== Proteins of whole Caenorhabditis elegans worms exposed to Salmonella enterica serovar Typhi (1 to 158 of 316) ==

Whole C. elegans worms were fed Salmonella enterica serovar Typhi, the agent of typhoid fever, in place of their usual Escherichia coli food, and their total protein was analysed. Nematodes take up bacteria as food, so pathogens like Salmonella reach and colonise the worm gut, which makes the worm a simple host model for infection.

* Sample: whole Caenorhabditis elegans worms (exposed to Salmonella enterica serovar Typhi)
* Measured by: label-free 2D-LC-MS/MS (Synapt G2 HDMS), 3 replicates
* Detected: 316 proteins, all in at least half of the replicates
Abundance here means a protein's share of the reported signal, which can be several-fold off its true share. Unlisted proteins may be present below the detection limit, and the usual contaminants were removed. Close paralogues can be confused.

act-1/act-3/act-4/… (Actin-1): 14%; eef-1A.1 (Elongation factor 1-alpha): 5%; vit-6 (Vitellogenin-6): 3.8%; atp-2 (ATP synthase subunit beta, mitochondrial): 2.9%; vit-2/pgp-14 (Vitellogenin-2): 2.5%; act-5 (Actin): 2.3%; ahcy-1 (Adenosylhomocysteinase): 2%; F46H5.3 (Probable arginine kinase F46H5.3): 1.7%; atp-1 (ATP synthase subunit alpha, mitochondrial): 1.6%; eef-2 (Elongation factor 2): 1.6%; unc-54 (Myosin-4): 1.2%; vha-12 (V-type proton ATPase subunit B 1): 1.2%; CELE_F57B9.3 (RNA helicase): 1.1%; gdh-1 (Glutamate dehydrogenase): 1.1%; hsp-1 (Heat shock protein hsp-1): 1%; tbb-2 (Tubulin beta-2 chain): 1%; aldo-2 (Fructose-bisphosphate aldolase 2): 1%; hsp-90 (Heat shock protein 90): 0.9%; gpd-3/gpd-2 (Glyceraldehyde-3-phosphate dehydrogenase 3): 0.89%; rplp-0 (Large ribosomal subunit protein uL10): 0.89%; lev-11 (Tropomyosin isoforms a/b/d/f): 0.89%; rps-0 (Small ribosomal subunit protein uS2): 0.87%; ucr-2.1 (Ubiquinol-Cytochrome c oxidoReductase complex): 0.85%; mdh-1 (Malate dehydrogenase, cytoplasmic): 0.83%.
vgln-1 (ViGiLN homolog): 0.74%; rpn-3 (26S proteasome non-ATPase regulatory subunit 3): 0.74%; mdh-2 (Malate dehydrogenase, mitochondrial): 0.69%; rpl-3 (Large ribosomal subunit protein uL3): 0.69%; cts-1 (Probable citrate synthase, mitochondrial): 0.64%; rpl-4 (Large ribosomal subunit protein uL4): 0.52%; hsp-3 (Heat shock 70 kDa protein C): 0.51%; adh-1 (Alcohol dehydrogenase 1): 0.5%; pck-2 (Phosphoenolypyruvate CarboxyKinase): 0.5%; CELE_R07H5.8 (Adenosine kinase): 0.49%; myo-3 (Myosin-3): 0.49%; ant-1.1 (Adenine Nucleotide Translocator): 0.48%; alh-8 (Probable methylmalonate-semialdehyde/malonate-semialdehyde dehydrogenase [acylating], mitochondrial): 0.48%; unc-27 (Troponin I 2): 0.47%; vit-5 (Vitellogenin-5): 0.47%; cbs-1 (Cystathionine beta-synthase cbs-1): 0.47%; tbb-4 (Tubulin beta-4 chain): 0.46%; unc-15 (Paramyosin): 0.46%; hsp-60 (Chaperonin homolog Hsp-60, mitochondrial): 0.44%; vha-11 (V-type proton ATPase subunit C): 0.44%; aco-2 (Probable aconitate hydratase, mitochondrial): 0.42%; aldo-1 (Fructose-bisphosphate aldolase 1): 0.41%; idh-1 (Isocitrate dehydrogenase): 0.41%; acer-1 (ACEtyl-CoA Regulator): 0.41%.
CELE_F28B4.3 (C-type LECtin): 0.4%; glp-4 (Valine--tRNA ligase): 0.4%; tkt-1 (TransKeTolase homolog): 0.4%; pck-1 (Phosphoenolypyruvate CarboxyKinase): 0.4%; rpl-5 (Large ribosomal subunit protein uL18): 0.4%; vha-13 (V-type proton ATPase catalytic subunit A): 0.4%; tba-2 (Tubulin alpha-2 chain): 0.39%; dim-1 (Disorganized muscle protein 1): 0.39%; ucr-1 (Cytochrome b-c1 complex subunit 1, mitochondrial): 0.38%; myo-5 (MYOsin heavy chain structural genes): 0.38%; pdi-2 (Protein disulfide-isomerase 2): 0.37%; CELE_F45D11.14 (AAA domain-containing protein): 0.35%; acp-6 (ACid Phosphatase family): 0.35%; suca-1 (Succinate--CoA ligase [ADP-forming] subunit beta, mitochondrial): 0.34%; cct-2 (T-complex protein 1 subunit beta): 0.34%; got-2.2 (Aspartate aminotransferase): 0.33%; myo-1 (Myosin-1): 0.33%; uba-1 (UBA (Human ubiquitin) related): 0.32%; adss-1 (Adenylosuccinate synthetase): 0.32%; ifa-4 (Intermediate filament protein ifa-4): 0.32%; pdi-3 (Protein disulfide-isomerase): 0.32%; rack-1 (Small ribosomal subunit protein RACK1): 0.31%; acaa-2 (ACetyl-CoA Acyltransferase 2 homolog): 0.31%; asp-6 (Aspartic protease 6): 0.29%.
cdc-48.1 (Transitional endoplasmic reticulum ATPase homolog 1): 0.29%; hsp-6 (Heat shock protein hsp-6): 0.28%; alh-4 (Aldehyde dehydrogenase): 0.28%; alh-1 (ALdehyde deHydrogenase): 0.27%; ola-1 (Obg-like ATPase 1): 0.27%; asp-1 (Aspartic protease 1): 0.27%; hsp-110 (Heat shock protein 110): 0.27%; pcca-1 (Propionyl-CoA carboxylase alpha chain, mitochondrial): 0.25%; crt-1 (Calreticulin): 0.25%; dhs-28 (DeHydrogenases_ Short chain): 0.24%; tsn-1 (Tudor Staphylococcal Nuclease homolog): 0.24%; pgk-1 (Probable phosphoglycerate kinase): 0.24%; ifd-1 (Intermediate filament protein ifd-1): 0.24%; unc-87 (Protein unc-87): 0.24%; pdi-1 (Protein disulfide-isomerase 1): 0.24%; ifb-2 (Intermediate filament protein ifb-2): 0.23%; eat-6 (Sodium/potassium-transporting ATPase subunit alpha): 0.23%; vha-15 (Probable V-type proton ATPase subunit H 2): 0.23%; CELE_T22F3.3 (Alpha-1_4 glucan phosphorylase): 0.23%; pccb-1 (Propionyl Coenzyme A Carboxylase Beta subunit): 0.22%; F01G4.6 (Phosphate carrier protein, mitochondrial): 0.22%; mtch-1 (MiTochondrial Carrier Homolog): 0.22%; gdi-1 (Rab GDP dissociation inhibitor): 0.22%; ech-1.2 (Enoyl-CoA Hydratase): 0.22%.
Q9U302 (Polyadenylate-binding protein): 0.22%; F37C4.5 (Protein F37C4.5): 0.22%; vig-1 (VIG (Drosophila Vasa Intronic Gene) ortholog): 0.21%; myo-2 (Myosin-2): 0.21%; fib-1 (rRNA 2'-O-methyltransferase fibrillarin): 0.21%; idha-1 (Probable isocitrate dehydrogenase [NAD] subunit alpha, mitochondrial): 0.19%; asb-2 (ATP synthase F(0) complex subunit B2, mitochondrial): 0.19%; aco-1 (Cytoplasmic aconitate hydratase): 0.19%; enol-1 (Enolase): 0.19%; eef-1G (Probable elongation factor 1-gamma): 0.19%; C32F10.8 (alanine transaminase): 0.19%; ogdh-1 (2-oxoglutarate dehydrogenase, mitochondrial): 0.18%; kin-2 (cAMP-dependent protein kinase regulatory subunit): 0.18%; kat-1 (Acetyl-CoA acetyltransferase homolog, mitochondrial): 0.18%; dlst-1 (DihydroLipoamide S-SuccinylTransferase): 0.18%; cysl-2 (Bifunctional L-3-cyanoalanine synthase/cysteine synthase): 0.18%; fum-1 (Probable fumarate hydratase, mitochondrial): 0.17%; rps-2 (Small ribosomal subunit protein uS5): 0.17%; CELE_T23E7.2 (Aggrecan core protein): 0.16%; pmt-2 (Phosphoethanolamine N-methyltransferase 2): 0.16%; fah-1 (Fumarylacetoacetase): 0.16%; mup-2 (Troponin T): 0.16%; icl-1 (Bifunctional glyoxylate cycle protein): 0.16%; unc-44 (AO66 ankyrin): 0.16%.
alh-9 (Putative aldehyde dehydrogenase family 7 member A1 homolog): 0.16%; vit-3 (Vitellogenin-3): 0.16%; ZC434.8 (Probable arginine kinase ZC434.8): 0.15%; oatr-1 (Probable ornithine aminotransferase, mitochondrial): 0.15%; sucl-1 (Succinate--CoA ligase [ADP/GDP-forming] subunit alpha, mitochondrial): 0.15%; inf-1 (Eukaryotic initiation factor 4A): 0.15%; enpl-1/mak-2/phb-1 (Endoplasmin homolog): 0.15%; ifb-1 (Intermediate filament protein ifb-1): 0.15%; pyp-1 (Inorganic pyrophosphatase 1): 0.14%; lec-1 (32 kDa beta-galactoside-binding lectin): 0.14%; upb-1 (UreidoPropionase Beta): 0.14%; hsp-4 (Endoplasmic reticulum chaperone BiP homolog): 0.14%; pyc-1 (Pyruvate carboxylase 1): 0.14%; nol-5 (NucleOLar protein): 0.14%; cgh-1 (ATP-dependent RNA helicase cgh-1): 0.14%; dlat-1 (Dihydrolipoyllysine-residue acetyltransferase component of pyruvate dehydrogenase complex, mitochondrial): 0.14%; CELE_T21B10.4 (Uncharacterized protein): 0.14%; lmn-1 (Lamin-1): 0.14%; gta-1 (Probable 4-aminobutyrate aminotransferase, mitochondrial): 0.14%; vit-1 (Vitellogenin-1): 0.13%; erm-1 (Moesin/ezrin/radixin homolog 1): 0.13%; CELE_F21G4.6 (Serine/threonine-protein kinase TOR): 0.13%; paa-1 (Probable serine/threonine-protein phosphatase PP2A regulatory subunit): 0.13%; tpp-2 (Tripeptidyl-peptidase 2): 0.13%.
Q7KPV0 (G protein a(S) subunit): 0.13%; nap-1 (Nucleosome Assembly Protein): 0.13%; aqp-2 (AQuaPorin or aquaglyceroporin related): 0.13%; ubq-1/ubq-2 (Polyubiquitin-A): 0.13%; tba-4 (Tubulin alpha chain): 0.13%; sdha-1 (Succinate dehydrogenase [ubiquinone] flavoprotein subunit, mitochondrial): 0.13%; sams-1 (Probable S-adenosylmethionine synthase 1): 0.12%; mmcm-1 (Probable methylmalonyl-CoA mutase, mitochondrial): 0.12%; ads-1 (Alkyldihydroxyacetonephosphate synthase): 0.12%; gtbp-1 (Ras GTPase-activating protein-binding protein gtbp-1): 0.12%; rps-3 (Small ribosomal subunit protein uS3): 0.12%; rpoa-1 (DNA-directed RNA polymerase subunit): 0.12%; ckb-3 (Putative choline kinase B3): 0.12%; lec-5 (Galectin): 0.12%.

Actin, elongation factor 1-alpha, vitellogenins and mitochondrial ATP synthase subunits rank highest, alongside body-wall muscle proteins such as myosins, paramyosin, troponin I and tropomyosin. Several TCA cycle enzymes are also detected, including citrate synthase, aconitase, 2-oxoglutarate dehydrogenase and mitochondrial malate dehydrogenase. Only Caenorhabditis protein sequences were searched, so any bacterial proteins from the gut contents could not be identified.